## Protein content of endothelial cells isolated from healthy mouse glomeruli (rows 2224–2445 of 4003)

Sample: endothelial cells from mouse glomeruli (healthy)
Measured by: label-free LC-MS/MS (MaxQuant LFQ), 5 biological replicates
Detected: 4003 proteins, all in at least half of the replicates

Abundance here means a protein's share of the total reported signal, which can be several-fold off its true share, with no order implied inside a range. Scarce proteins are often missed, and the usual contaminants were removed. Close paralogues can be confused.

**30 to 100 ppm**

| Gene | Accession | Name |
| --- | --- | --- |
| Adipoq | Q60994 | Adiponectin |
| Adprs | Q8CG72 | ADP-ribosylhydrolase ARH3 |
| Arl6ip6 | Q8BH07 | ADP-ribosylation factor-like protein 6-interacting protein 6 |
| Bckdhb | Q6P3A8 | 2-oxoisovalerate dehydrogenase subunit beta, mitochondrial |
| Brd2 | Q7JJ13 | Bromodomain-containing protein 2 |
| Bud31 | Q6PGH1 | Protein BUD31 homolog |
| Camk1 | Q91YS8 | Calcium/calmodulin-dependent protein kinase type 1 |
| Carhsp1 | Q9CR86 | Calcium-regulated heat stable protein 1 |
| Cpsf3 | Q9QXK7 | Cleavage and polyadenylation specificity factor subunit 3 |
| Dhx29 | Q6PGC1 | ATP-dependent RNA helicase DHX29 |
| Efr3b | Q6ZQ18 | Protein EFR3 homolog B |
| Epn3 | Q91W69 | Epsin-3 |
| Galnt2 | Q6PB93 | Polypeptide N-acetylgalactosaminyltransferase 2 |
| Gmds | Q8K0C9 | GDP-mannose 4,6 dehydratase |
| Grap | Q9CX99 | GRB2-related adapter protein |
| Ipo9 | Q91YE6 | Importin-9 |
| Itsn1 | Q9Z0R4 | Intersectin-1 |
| Lsm8 | Q6ZWM4 | U6 snRNA-associated Sm-like protein LSm8 |
| Mfap1 | Q9CQU1 | Microfibrillar-associated protein 1 |
| Mideas | E9Q2I4 | Mitotic deacetylase associated SANT domain protein |
| Naa50 | Q6PGB6 | N-alpha-acetyltransferase 50 |
| Napg | Q9CWZ7 | Gamma-soluble NSF attachment protein |
| Osbpl9 | A2A8Z1 | Oxysterol-binding protein-related protein 9 |
| Oxr1 | Q4KMM3 | Oxidation resistance protein 1 |
| Q91V76 | Q91V76 | Ester hydrolase C11orf54 homolog |
| Rad23a | P54726 | UV excision repair protein RAD23 homolog A |
| Rbm12 | Q8R4X3 | RNA-binding protein 12 |
| Smpd4 | Q6ZPR5 | Sphingomyelin phosphodiesterase 4 |
| Srsf9 | Q9D0B0 | Serine/arginine-rich splicing factor 9 |
| Stk38 | Q91VJ4 | Serine/threonine-protein kinase 38 |
| Thoc3 | Q8VE80 | THO complex subunit 3 |
| Tnfaip2 | Q61333 | Tumor necrosis factor alpha-induced protein 2 |
| Tprg1l | Q9DBS2 | Tumor protein p63-regulated gene 1-like protein |
| Ubr1 | O70481 | E3 ubiquitin-protein ligase UBR1 |
| Ugt3a2 | Q8JZZ0 | UDP-glucuronosyltransferase 3A2 |
| Wac | Q924H7 | WW domain-containing adapter protein with coiled-coil |

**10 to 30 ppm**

| Gene | Accession | Protein name |
| --- | --- | --- |
| Abcb7 | Q61102 | Iron-sulfur clusters transporter ABCB7, mitochondrial |
| Abcf2 | Q99LE6 | ATP-binding cassette sub-family F member 2 |
| Abhd10 | Q6PE15 | Palmitoyl-protein thioesterase ABHD10, mitochondrial |
| Abraxas2 | Q3TCJ1 | BRISC complex subunit Abraxas 2 |
| Acox1 | Q9R0H0 | Peroxisomal acyl-coenzyme A oxidase 1 |
| Acvrl1 | Q61288 | Activin receptor type-1-like |
| Acy3 | Q91XE4 | N-acyl-aromatic-L-amino acid amidohydrolase (carboxylate-forming) |
| Ago3 | Q8CJF9 | Protein argonaute-3 |
| Anks1a | P59672 | Ankyrin repeat and SAM domain-containing protein 1A |
| Ap1s2 | Q9DB50 | AP-1 complex subunit sigma-2 |
| Apip | Q9WVQ5 | Methylthioribulose-1-phosphate dehydratase |
| Arfgef2 | A2A5R2 | Brefeldin A-inhibited guanine nucleotide-exchange protein 2 |
| Arid1b | E9Q4N7 | AT-rich interactive domain-containing protein 1B |
| Ash2l | Q91X20 | Set1/Ash2 histone methyltransferase complex subunit ASH2 |
| Atp9a | O70228 | Probable phospholipid-transporting ATPase IIA |
| Bak1 | O08734 | Bcl-2 homologous antagonist/killer |
| Bcap29 | Q61334 | B-cell receptor-associated protein 29 |
| Brd3 | Q8K2F0 | Bromodomain-containing protein 3 |
| Btf3 | Q64152 | Transcription factor BTF3 |
| Cbfb | Q08024 | Core-binding factor subunit beta |
| Cd300lg | Q1ERP8 | CMRF35-like molecule 9 |
| Cdc16 | Q8R349 | Cell division cycle protein 16 homolog |
| Cdk5rap3 | Q99LM2 | CDK5 regulatory subunit-associated protein 3 |
| Cept1 | Q8BGS7 | Choline/ethanolaminephosphotransferase 1 |
| Coasy | Q9DBL7 | Bifunctional coenzyme A synthase |
| Colgalt2 | Q6NVG7 | Procollagen galactosyltransferase 2 |
| Cpm | Q80V42 | Carboxypeptidase M |
| Crnkl1 | P63154 | Crooked neck-like protein 1 |
| Cryzl2 | Q3UNZ8 | Quinone oxidoreductase-like protein 2 |
| Csnk2a2 | O54833 | Casein kinase II subunit alpha' |
| Cwf19l1 | Q8CI33 | CWF19-like protein 1 |
| Dapk3 | O54784 | Death-associated protein kinase 3 |
| Dhdh | Q9DBB8 | Trans-1,2-dihydrobenzene-1,2-diol dehydrogenase |
| Dip2a | Q8BWT5 | Disco-interacting protein 2 homolog A |
| Dock5 | B2RY04 | Dedicator of cytokinesis protein 5 |
| Dpysl4 | O35098 | Dihydropyrimidinase-related protein 4 |
| Dtx3l | Q3UIR3 | E3 ubiquitin-protein ligase DTX3L |
| Dus3l | Q91XI1 | tRNA-dihydrouridine(47) synthase [NAD(P)(+)]-like |
| Dynlt1 | P51807 | Dynein light chain Tctex-type 1 |
| Ednrb | P48302 | Endothelin receptor type B |
| Efnb1 | P52795 | Ephrin-B1 |
| Eif3k | Q9DBZ5 | Eukaryotic translation initiation factor 3 subunit K |
| Epn1 | Q80VP1 | Epsin-1 |
| Eps8l2 | Q99K30 | Epidermal growth factor receptor kinase substrate 8-like protein 2 |
| Erbin | Q80TH2 | Erbin |
| Eva1b | Q8K2Y3 | Protein eva-1 homolog B |
| Fam50a | Q9WV03 | Protein FAM50A |
| Fcgrt | Q61559 | IgG receptor FcRn large subunit p51 |
| Fkbp11 | Q9D1M7 | Peptidyl-prolyl cis-trans isomerase FKBP11 |
| Fli1 | P26323 | Friend leukemia integration 1 transcription factor |
| Fn3krp | Q8K274 | Ketosamine-3-kinase |
| Fndc3a | Q8BX90 | Fibronectin type-III domain-containing protein 3A |
| Frmd4a | Q8BIE6 | FERM domain-containing protein 4A |
| Fyn | P39688 | Tyrosine-protein kinase Fyn |
| Gabarapl2 | P60521 | Gamma-aminobutyric acid receptor-associated protein-like 2 |
| Gak | Q99KY4 | Cyclin-G-associated kinase |
| Gar1 | Q9CY66 | H/ACA ribonucleoprotein complex subunit 1 |
| Gga1 | Q8R0H9 | ADP-ribosylation factor-binding protein GGA1 |
| Gmppb | Q8BTZ7 | Mannose-1-phosphate guanylyltransferase catalytic subunit beta |
| Gng12 | Q9DAS9 | Guanine nucleotide-binding protein G(I)/G(S)/G(O) subunit gamma-12 |
| Gstt2 | Q61133 | Glutathione S-transferase theta-2 |
| Gstt3 | G3UX05 | glutathione transferase |
| Gtf3c3 | Q3TMP1 | General transcription factor IIIC, polypeptide 3 |
| Hacd3 | Q8K2C9 | Very-long-chain (3R)-3-hydroxyacyl-CoA dehydratase 3 |
| Hbb-b2 | P02089 | Hemoglobin subunit beta-2 |
| Hdhd2 | Q3UGR5 | Haloacid dehalogenase-like hydrolase domain-containing protein 2 |
| Hmgcl | P38060 | Hydroxymethylglutaryl-CoA lyase, mitochondrial |
| Hs1bp3 | Q3TC93 | HCLS1-binding protein 3 |
| Hspg2 | Q05793 | Basement membrane-specific heparan sulfate proteoglycan core protein |
| Htra2 | Q9JIY5 | Serine protease HTRA2, mitochondrial |
| Htt | P42859 | Huntingtin |
| Igtp | Q9DCE9 | Immunity-related GTPase family M protein 3 |
| Isy1 | Q69ZQ2 | Pre-mRNA-splicing factor ISY1 homolog |
| Lancl1 | O89112 | Glutathione S-transferase LANCL1 |
| Lin7c | O88952 | Protein lin-7 homolog C |
| Lrch1 | P62046 | Leucine-rich repeat and calponin homology domain-containing protein 1 |
| Lsm2 | O35900 | U6 snRNA-associated Sm-like protein LSm2 |
| Mapkapk2 | P49138 | MAP kinase-activated protein kinase 2 |
| Mark3 | Q03141 | MAP/microtubule affinity-regulating kinase 3 |
| Me2 | Q99KE1 | NAD-dependent malic enzyme, mitochondrial |
| Meis2/Meis1 | P97367 | Homeobox protein Meis2 |
| Mgat1 | P27808 | Alpha-1,3-mannosyl-glycoprotein 2-beta-N-acetylglucosaminyltransferase |
| Micall1 | Q8BGT6 | MICAL-like protein 1 |
| Mpi | Q924M7 | Mannose-6-phosphate isomerase |
| Msra | Q9D6Y7 | Mitochondrial peptide methionine sulfoxide reductase |
| Mtss1 | Q8R1S4 | Protein MTSS 1 |
| Myzap | Q3UIJ9 | Myocardial zonula adherens protein |
| Naga | Q9QWR8 | Alpha-N-acetylgalactosaminidase |
| Naxe | Q8K4Z3 | NAD(P)H-hydrate epimerase |
| Ndufb3 | Q9CQZ6 | NADH dehydrogenase [ubiquinone] 1 beta subcomplex subunit 3 |
| Ndufb4 | Q9CQC7 | NADH dehydrogenase [ubiquinone] 1 beta subcomplex subunit 4 |
| Necap2 | Q9D1J1 | Adaptin ear-binding coat-associated protein 2 |
| Nelfb | Q8C4Y3 | Negative elongation factor B |
| Nme1 | P15532 | Nucleoside diphosphate kinase A |
| Nup37 | Q9CWU9 | Nucleoporin Nup37 |
| Nup62 | Q63850 | Nuclear pore glycoprotein p62 |
| Nup88 | Q8CEC0 | Nuclear pore complex protein Nup88 |
| Os9 | Q8K2C7 | Protein OS-9 |
| P4ha1 | Q60715 | Prolyl 4-hydroxylase subunit alpha-1 |
| Parp14 | Q2EMV9 | Protein mono-ADP-ribosyltransferase PARP14 |
| Pcmt1 | P23506 | Protein-L-isoaspartate(D-aspartate) O-methyltransferase |
| Pdap1 | Q3UHX2 | 28 kDa heat- and acid-stable phosphoprotein |
| Pdcd6 | P12815 | Programmed cell death protein 6 |
| Pea15 | Q62048 | Astrocytic phosphoprotein PEA-15 |
| Pgls | Q9CQ60 | 6-phosphogluconolactonase |
| Phf11 | A6H5X4 | PHD finger protein 11 |
| Phf5a | P83870 | PHD finger-like domain-containing protein 5A |
| Phf6 | Q9D4J7 | PHD finger protein 6 |
| Phldb1 | Q6PDH0 | Pleckstrin homology-like domain family B member 1 |
| Piezo1 | E2JF22 | Piezo-type mechanosensitive ion channel component 1 |
| Pip5k1c | O70161 | Phosphatidylinositol 4-phosphate 5-kinase type-1 gamma |
| Pkn2 | Q8BWW9 | Serine/threonine-protein kinase N2 |
| Polr2c | P97760 | DNA-directed RNA polymerase II subunit RPB3 |
| Polr2h | Q923G2 | DNA-directed RNA polymerases I, II, and III subunit RPABC3 |
| Ppa1 | Q9D819 | Inorganic pyrophosphatase |
| Ppa2 | Q91VM9 | Inorganic pyrophosphatase 2, mitochondrial |
| Ppic | P30412 | Peptidyl-prolyl cis-trans isomerase C |
| Ppig | A2AR02 | Peptidyl-prolyl cis-trans isomerase G |
| Ppp1cc | P63087 | Serine/threonine-protein phosphatase PP1-gamma catalytic subunit |
| Ppp1r8 | Q8R3G1 | Nuclear inhibitor of protein phosphatase 1 |
| Prkra | Q9WTX2 | Interferon-inducible double-stranded RNA-dependent protein kinase activator A |
| Prps1 | Q9D7G0 | Ribose-phosphate pyrophosphokinase 1 |
| Psmb7 | P70195 | Proteasome subunit beta type-7 |
| Psmb9 | P28076 | Proteasome subunit beta type-9 |
| Psmd14 | O35593 | 26S proteasome non-ATPase regulatory subunit 14 |
| Psmd9 | Q9CR00 | 26S proteasome non-ATPase regulatory subunit 9 |
| Ptges2 | Q8BWM0 | Prostaglandin E synthase 2 |
| Ptgr2 | Q8VDQ1 | Prostaglandin reductase 2 |
| Ptprg | Q05909 | Receptor-type tyrosine-protein phosphatase gamma |
| QNG1 | G3X8U3 | Queuosine 5'-phosphate N-glycosylase/hydrolase |
| Rab3gap1 | Q80UJ7 | Rab3 GTPase-activating protein catalytic subunit |
| Rapgef2 | Q8CHG7 | Rap guanine nucleotide exchange factor 2 |
| Rbm17 | Q8JZX4 | Splicing factor 45 |
| Rbm26 | Q6NZN0 | RNA-binding protein 26 |
| Rnps1 | Q99M28 | RNA-binding protein with serine-rich domain 1 |
| Rpa1 | Q8VEE4 | Replication protein A 70 kDa DNA-binding subunit |
| Rps6ka1 | P18653 | Ribosomal protein S6 kinase alpha-1 |
| Rsf1 | E9PWW9 | Remodeling and spacing factor 1 |
| Rtf1 | A2AQ19 | RNA polymerase-associated protein RTF1 homolog |
| S100a4 | P07091 | Protein S100-A4 |
| Scamp4 | Q9JKV5 | Secretory carrier-associated membrane protein 4 |
| Sccpdh | Q8R127 | Saccharopine dehydrogenase-like oxidoreductase |
| Scn7a | B1AYL1 | Sodium channel protein type 7 subunit alpha |
| Sec61b | Q9CQS8 | Protein transport protein Sec61 subunit beta |
| Setd3 | Q91WC0 | Actin-histidine N-methyltransferase |
| Sgpp1 | Q9JI99 | Sphingosine-1-phosphate phosphatase 1 |
| Sipa1l2 | Q80TE4 | Signal-induced proliferation-associated 1-like protein 2 |
| Sirt2 | Q8VDQ8 | NAD-dependent protein deacetylase sirtuin-2 |
| Skic8 | Q9ERF3 | Superkiller complex protein 8 |
| Slc30a1 | Q60738 | Proton-coupled zinc antiporter SLC30A1 |
| Slc3a2 | P10852 | Amino acid transporter heavy chain SLC3A2 |
| Smap1 | Q91VZ6 | Stromal membrane-associated protein 1 |
| Smndc1 | Q8BGT7 | Survival of motor neuron-related-splicing factor 30 |
| Snx4 | Q91YJ2 | Sorting nexin-4 |
| Snx7 | Q9CY18 | Sorting nexin-7 |
| Sparc | P07214 | SPARC |
| Specc1 | Q5SXY1 | Cytospin-B |
| Sptlc1 | O35704 | Serine palmitoyltransferase 1 |
| Srsf11 | Q3UIX4 | Serine and arginine-rich splicing factor 11 |
| Stim2 | P83093 | Stromal interaction molecule 2 |
| Synpo | E9Q3E2 | Synaptopodin |
| Taok2 | Q6ZQ29 | Serine/threonine-protein kinase TAO2 |
| Tbc1d2b | Q3U0J8 | TBC1 domain family member 2B |
| Tbxa2r | P30987 | Thromboxane A2 receptor |
| Tfg | Q9Z1A1 | TFG protein |
| Tmed5 | Q9CXE7 | Transmembrane emp24 domain-containing protein 5 |
| Tmem87a | Q8BXN9 | Transmembrane protein 87A |
| Tmx2 | Q9D710 | Thioredoxin-related transmembrane protein 2 |
| Tor1b | Q9ER41 | Torsin-1B |
| Trim56 | A0A0R4J0Q6 | E3 ubiquitin-protein ligase TRIM56 |
| Trim65 | Q8BFW4 | E3 ubiquitin-protein ligase TRIM65 |
| Tuba4a | P68368 | Tubulin alpha-4A chain |
| Txndc17 | Q9CQM5 | Thioredoxin domain-containing protein 17 |
| Ube2d3/Ube2d2b/Ube2d2 | P61079 | Ubiquitin-conjugating enzyme E2 D3 |
| Ube3a | O08759 | Ubiquitin-protein ligase E3A |
| Ubxn4 | A0A0R4J078 | UBX domain-containing protein 4 |
| Urod | P70697 | Uroporphyrinogen decarboxylase |
| Usp19 | Q3UJD6 | Ubiquitin carboxyl-terminal hydrolase 19 |
| Vezf1 | Q5SXC4 | Vascular endothelial zinc finger 1 |
| Vps26c | O35075 | Vacuolar protein sorting-associated protein 26C |
| Wapl | Q65Z40 | Wings apart-like protein homolog |
| Washc4 | Q3UMB9 | WASH complex subunit 4 |
| Wdfy3 | Q6VNB8 | WD repeat and FYVE domain-containing protein 3 |
| Zc3h13 | E9Q784 | Zinc finger CCCH domain-containing protein 13 |
| Zc3h4 | Q6ZPZ3 | Zinc finger CCCH domain-containing protein 4 |
| Zranb2 | Q9R020 | Zinc finger Ran-binding domain-containing protein 2 |